Lipids of inguinal white adipose tissue from lean female mice (positive-mode LC-MS) (rows 1–164 of 494)

Whole inguinal (subcutaneous) fat pads were taken from female mice fed standard rodent chow and profiled by untargeted reversed-phase lipidomics in positive ion mode. This mode mainly captures neutral storage lipids such as triacylglycerols and diacylglycerols, together with sphingolipids, lysophosphatidylcholines and acylcarnitines. Most phospholipid classes are better covered in negative mode.

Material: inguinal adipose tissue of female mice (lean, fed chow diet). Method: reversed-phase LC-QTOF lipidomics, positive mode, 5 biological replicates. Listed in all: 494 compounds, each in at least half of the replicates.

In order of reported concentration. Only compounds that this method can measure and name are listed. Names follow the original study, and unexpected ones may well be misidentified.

* TG 18:1_18:2_18:3
* TG 18:1_18:2_18:2
* TG 18:1_18:1_18:2
* TG 16:0_18:2_18:3
* TG 16:0_18:2_18:2
* TG 16:0_18:1_18:2
* TG 18:2_18:2_18:3
* TG 16:1_16:1_18:2
* TG 18:0_18:1_18:2
* TG 16:0_18:1_18:1
* TG 16:0_16:1_18:2
* TG 16:0_16:1_18:1
* TG 16:1_18:2_18:3
* TG 18:0_18:1_18:1
* TG 14:0_16:1_18:2
* TG 14:0_16:1_18:1
* TG 17:0_18:1_18:2
* TG 14:1_18:2_18:2
* TG 40:3
* TG 40:2
* TG 17:1_18:1_18:2
* TG 16:0_16:0_18:1
* TG 16:0_18:0_18:1
* TG 15:0_18:1_18:2
* TG 16:0_18:1_20:4
* TG 14:1_16:1_18:2
* TG 16:0_17:1_18:1
* TG 16:0_18:3_20:4
* TG 12:0_16:1_18:1
* TG 14:0_16:0_18:1
* TG 18:1_18:2_20:2
* TG 18:1_18:1_20:4
* TG 18:1_18:1_20:1
* TG 17:0_18:1_18:1
* TG 16:0_16:1_20:4
* TG 18:2_18:2_20:3
* TG 17:1_18:1_20:2
* TG 17:1_18:2_18:2
* TG 18:1_18:2_19:0
* TG 16:1_17:1_18:2
* TG 18:1_18:2_20:1
* TG 18:1_18:2_20:4
* TG 18:0_18:1_20:1
* TG 10:0_18:1_18:2
* TG 18:0_18:0_18:1
* TG 14:0_16:0_16:1
* TG 42:3
* TG 40:1
* TG 18:2_18:2_20:4
* TG 18:2_18:3_18:3
* TG 16:1_18:1_8:0
* TG 10:0_16:0_18:2
* TG 18:1_18:2_22:0
* TG 15:0_16:0_18:2
* TG 16:0_18:2_22:6
* TG 18:1_18:2_22:4
* TG 18:1_18:2_22:6
* TG 16:0_17:0_18:1
* TG 18:1_18:2_24:0
* TG 18:2_18:2_22:6
* TG 17:1_18:2_20:2
* TG 16:0_18:1_22:6
* TG 18:1_18:1_22:4
* TG 18:2_18:3_20:4
* TG 10:0_16:0_18:1
* TG 15:0_16:0_18:1
* TG 16:1_18:2_22:6
* TG 16:1_18:3_18:3
* TG 18:1_18:2_24:1
* TG 18:1_18:2_8:0
* TG 10:0_18:2_18:2
* TG 18:1_18:2_22:1
* TG 18:1_18:2_21:0
* DG 18:1_18:2
* DG 16:1_18:1
* TG 52:2
* TG 54:3
* TG 59:7
* TG 15:0_16:1_18:2
* TG 54:8
* TG 18:1_18:1_22:6
* TG 16:0_18:1_8:0
* TG 16:1_17:2_18:2
* TG 50:5
* TG 58:8
* TG 52:3
* TG 50:4
* TG 50:2
* TG 54:4
* TG 14:1_18:2_18:3
* TG 41:3
* TG 59:6
* OxTG 18:1_18:2_18:1;Ke or Epoxy
* TG 54:2
* TG 14:0_18:2_20:5
* TG 18:1_18:2_22:2
* TG 17:1_18:2_18:3
* TG 57:6
* TG 16:0_16:0_22:6
* TG 59:3
* TG 55:4
* TG 18:2_18:2_21:0
* DG 44:10
* TG 59:5
* TG 57:5
* TG 41:2
* OxTG 16:1_18:1_18:1;OH
* TG 59:4
* DG 18:2_18:2
* TG 53:3
* TG 59:2
* TG 55:5
* TG 43:2
* DG 18:1_18:1
* TG 18:2_18:2_23:0
* TG 18:1_18:2_26:0
* TG 54:5
* TG 58:3
* TG 18:2_18:2_8:0
* DG 16:0_18:1
* TG 15:1_16:1_18:2
* TG 50:1
* TG 58:7
* TG 14:0_14:0_16:0
* TG 52:4
* TG 41:4
* TG 45:3
* TG 14:0_16:0_16:0
* TG 45:2
* TG 18:2_18:2_24:1
* TG 53:4
* DG 16:1_18:2
* TG 17:0_17:1_17:1
* TG 58:4
* TG 52:7
* OxTG 18:1_18:2_18:2;OOH
* TG 57:1
* OxTG 16:1_18:1_18:2;OOH
* TG 43:1
* TG 18:2_18:2_26:0
* TG 56:3
* TG 57:4
* TG 56:6
* TG 58:2
* TG 53:2
* TG 45:4
* TG 55:3
* TG 56:2
* TG 58:9
* TG 18:1_18:2_25:0
* TG 18:2_18:3_22:6
* OxTG 16:0_18:2_18:2;Ke or Epoxy
* TG 61:2
* TG 44:3
* TG 55:2
* DG 44:11
* TG 60:3
* TG 51:3
* TG 12:0_14:0_16:0
* TG 55:6
* TG 60:2
* TG 56:4
* TG 48:4
* TG 16:0_16:0_8:0

Triacylglycerols fill the top of the list, led by species built from oleate, linoleate, linolenate and palmitate chains, as expected for lipid-laden adipocytes. The prominence of 18:2- and 18:3-containing species fits a plant-oil-based chow diet. Ceramides, free sphingoid bases and acylcarnitines sit near the bottom.